**Haptoglobin (E3UTY9), Felis catus**

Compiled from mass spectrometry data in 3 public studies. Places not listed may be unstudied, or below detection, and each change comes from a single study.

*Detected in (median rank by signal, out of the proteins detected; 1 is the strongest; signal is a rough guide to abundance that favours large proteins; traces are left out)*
renal medulla | no. 31 of 2400 (1 study)
blood serum | no. 8 of 140 (1 study)
renal cortex | no. 110 of 2600 (1 study)
brain | no. 810 of 1300 (1 study)